Pseudomonas aeruginosa with versus without the Juk immune system, five minutes after phiKZ infection

Pseudomonas aeruginosa cells engineered to carry the jumbophage killer (Juk) immune system, made of JukA and JukB, were compared with cells lacking it. Both were infected for five minutes with the nucleus-forming jumbo phage phiKZ at a multiplicity of 2.5. Juk is proposed to block infection at an early step, before the phage builds the chimallin shell that encloses its genome.

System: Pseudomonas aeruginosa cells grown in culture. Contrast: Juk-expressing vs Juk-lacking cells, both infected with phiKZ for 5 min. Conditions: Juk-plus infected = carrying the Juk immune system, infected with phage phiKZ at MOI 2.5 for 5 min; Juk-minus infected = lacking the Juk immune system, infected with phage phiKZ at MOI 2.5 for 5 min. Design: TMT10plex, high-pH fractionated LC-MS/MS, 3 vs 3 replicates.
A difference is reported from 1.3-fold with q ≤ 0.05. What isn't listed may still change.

Of 3347 proteins compared, 6 were higher and 108 lower in “Juk-plus infected” than in “Juk-minus infected”.

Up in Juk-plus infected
PA14_03350_JukB – CZB domain-containing protein [A0A0H2ZKW0] | 11x, 3/3 agree
PA1466 – Glutathione S-transferase [Q9I3P6] | 5x, 3/3 agree
PA14_03360_JukA – Ubiq_cyt_C_chap domain-containing protein [A0A0H2ZK79] | 4.8x, 3/3 agree
tonB – Protein TonB [Q51368] | 1.5x, 3/3 agree
PA4583 – 3'-phosphate/5'-hydroxy nucleic acid ligase [Q9HVK1] | 1.4x, 3/3 agree
PA2436 – T2SS-T3SS_pil_N domain-containing protein [Q9I146] | 1.4x, 3/3 agree

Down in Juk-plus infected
Q8SCV0 – PHIKZ212 | 8.9x, 2/2 agree
Q8SDD9 – PHIKZ023 | 8.7x, 3/3 agree
PHIKZ054 – Chimallin | 7.5x, 3/3 agree
PHIKZ039 – Phage tubulin-like protein | 7.3x, 3/3 agree
L7T0M9 – PHIKZ283.1 | 7x, 3/3 agree
Q8SCT0 – PHIKZ232 | 6.9x, 3/3 agree
Q8SCY9 – PHIKZ173 | 6.8x, 3/3 agree
Q8SCX4 – dTMP kinase | 6.7x, 3/3 agree
Q8SDA9 – PHIKZ053 | 6.6x, 2/2 agree
Q8SDC4 – PHIKZ038 | 6.4x, 3/3 agree
Q8SCM3 – PHIKZ289 | 6.3x, 3/3 agree
Q8SD94 – PHIKZ068 | 6.2x, 3/3 agree
Q8SDA4 – PHIKZ058 | 6x, 3/3 agree
Q8SD40 – PHIKZ122 | 5.8x, 2/2 agree
Q8SD93 – PHIKZ069 | 5.7x, 3/3 agree
Q8SCM5 – PHIKZ287 | 5.6x, 3/3 agree
Q8SCM9 – PHIKZ283 | 5.5x, 3/3 agree
Q8SD92 – PHIKZ070 | 5.5x, 3/3 agree
Q8SDE0 – PHIKZ022 | 5.3x, 3/3 agree
Q8SD88 – PHIKZ074 | 5.3x, 3/3 agree
Q8SCV6 – PHIKZ206 | 5.3x, 3/3 agree
Q8SCV1 – PHIKZ211 | 5.1x, 3/3 agree
Q8SDE5 – PHIKZ017 | 5.1x, 3/3 agree
Q8SCN1 – PHIKZ281 | 5.1x, 3/3 agree
Q8SCM8 – PHIKZ284 | 5x, 3/3 agree
Q8SCT1 – PHIKZ231 | 5x, 3/3 agree
Q8SCN2 – PHIKZ280 | 5x, 3/3 agree
Q8SDE8 – PHIKZ014 | 5x, 3/3 agree
Q8SDC5 – PHIKZ037 | 4.9x, 3/3 agree
Q8SDA7 – PHIKZ055 | 4.9x, 3/3 agree
Q8SCS7 – Thymidylate synthase | 4.9x, 3/3 agree
Q8SCV8 – PHIKZ204 | 4.8x, 2/2 agree
Q8SCN9 – PHIKZ273 | 4.7x, 3/3 agree
Q8SD53 – PHIKZ109 | 4.7x, 3/3 agree
Q8SD41 – PHIKZ121 | 4.7x, 3/3 agree
Q8SCZ0 – PHIKZ172 | 4.6x, 2/2 agree
Q8SCM6 – PHIKZ286 | 4.6x, 3/3 agree
Q8SCU3 – PHIKZ219 | 4.6x, 3/3 agree
Q8SD38 – PHIKZ124 | 4.5x, 3/3 agree
Q8SCW8 – PHIKZ194 | 4.4x, 2/2 agree
Q8SDB9 – PHIKZ043 | 4.4x, 3/3 agree
Q8SCS2 – PHIKZ240 | 4.4x, 3/3 agree
L7SZ01 – PHIKZ041.2 | 4.3x, 2/2 agree
Q8SCV4 – PHIKZ208 | 4.3x, 3/3 agree
Q8SCR9 – PHIKZ243 | 4.3x, 3/3 agree
Q8SCM7 – PHIKZ285 | 4.3x, 3/3 agree
Q8SD37 – PHIKZ125 | 4.2x, 3/3 agree
L7T4A8 – PHIKZ185.1 | 4.1x, 3/3 agree
Q8SD39 – PHIKZ123 | 4x, 3/3 agree
Q8SCN6 – PHIKZ276 | 4x, 3/3 agree
Q8SDC6 – PHIKZ036 | 4x, 3/3 agree
Q8SCX5 – PHIKZ187 | 4x, 3/3 agree
Q8SCR7 – PHIKZ245 | 4x, 3/3 agree
L7SZ14 – PHIKZ107.1 | 3.9x, 3/3 agree
L7T496 – PHIKZ109.1 | 3.9x, 3/3 agree
Q8SD55 – PHIKZ107 | 3.8x, 3/3 agree
Q8SCP2 – PHIKZ270 | 3.7x, 3/3 agree
L7T164 – PHIKZ210.2 | 3.7x, 3/3 agree
Q8SCN8 – PHIKZ274 | 3.6x, 3/3 agree
Q8SDE7 – PHIKZ015 | 3.6x, 3/3 agree
Q8SCX1 – PHIKZ191 | 3.6x, 3/3 agree
Q8SCT4 – PHIKZ228 | 3.6x, 3/3 agree
Q8SDE6 – PHIKZ016 | 3.6x, 3/3 agree
Q8SD89 – DNA-directed RNA polymerase | 3.6x, 3/3 agree
Q8SCP9 – PHIKZ263 | 3.5x, 3/3 agree
Q8SCX6 – PHIKZ186 | 3.5x, 3/3 agree
Q8SCS5 – PHIKZ237 | 3.5x, 3/3 agree
Q8SD52 – PHIKZ110 | 3.5x, 3/3 agree
Q8SCU6 – PHIKZ216 | 3.5x, 3/3 agree
Q8SD91 – PHIKZ071 | 3.5x, 3/3 agree
Q8SDF7 – PHIKZ005 | 3.4x, 3/3 agree
Q8SCR2 – PHIKZ250 | 3.3x, 3/3 agree
Q8SCP8 – PHIKZ264 | 3.3x, 3/3 agree
Q8SCX3 – PHIKZ189 | 3.3x, 3/3 agree
Q8SCU0 – PHIKZ222 | 3.3x, 2/2 agree
Q8SDD1 – PHIKZ031 | 3.2x, 3/3 agree
Q8SCV7 – PHIKZ205 | 3.2x, 3/3 agree
Q8SCN5 – PHIKZ277 | 3.1x, 3/3 agree
Q8SD51 – PHIKZ111 | 3x, 3/3 agree
Q8SCR1 – PHIKZ251 | 2.9x, 3/3 agree
Q8SCP5 – PHIKZ267 | 2.9x, 2/2 agree
L7SZ40 – PHIKZ286.1 | 2.9x, 3/3 agree
Q8SCN7 – PHIKZ275 | 2.8x, 3/3 agree
Q8SCR5 – PHIKZ247 | 2.8x, 3/3 agree
Q8SCR8 – PHIKZ244 | 2.8x, 3/3 agree
Q8SCX2 – PHIKZ190 | 2.8x, 2/2 agree
Q8SCR3 – PHIKZ249 | 2.8x, 3/3 agree
Q8SCP0 – PHIKZ272 | 2.7x, 3/3 agree
Q8SCN4 – PHIKZ278 | 2.7x, 3/3 agree
Q8SCQ8 – PHIKZ254 | 2.6x, 3/3 agree
Q8SCZ6 – PHIKZ166 | 2.6x, 3/3 agree
Q8SCR4 – PHIKZ248 | 2.5x, 2/2 agree
Q8SD57 – PHIKZ105 | 2.5x, 3/3 agree
Q8SCQ2 – PHIKZ260 | 2.4x, 3/3 agree
L7SZ42 – PHIKZ260.1 | 2.4x, 3/3 agree
Q8SDF0 – PHIKZ012 | 2.3x, 3/3 agree
Q8SDF5 – PHIKZ007 | 2.2x, 3/3 agree
Q8SDF1 – PHIKZ011 | 2.2x, 3/3 agree
Q8SCX7 – PHIKZ185 | 2.2x, 3/3 agree
Q8SCS1 – PHIKZ241 | 2.1x, 3/3 agree
L7SZ35 – PHIKZ246.1 | 2.1x, 2/2 agree
Q8SDF6 – PHIKZ006 | 2x, 3/3 agree
Q8SDF3 – PHIKZ009 | 2x, 3/3 agree
PA2829 – DUF4158 domain-containing protein | 2x, 3/3 agree
Q8SD54 – PHIKZ108 | 2x, 3/3 agree
PA2828 – Probable aminotransferase | 1.9x, 3/3 agree
Q8SCN0 – PHIKZ282 | 1.9x, 3/3 agree
Q8SCM1 – PHIKZ291 | 1.6x, 3/3 agree

JukB and JukA are higher, as expected for cells engineered to express them. Many early phiKZ proteins are lower in Juk-carrying cells, including chimallin, the phage tubulin-like protein and dTMP kinase, consistent with Juk stopping infection before the phage nucleus forms. Differences between the two strains, such as the higher glutathione S-transferase PA1466, may come from the construct rather than from defence.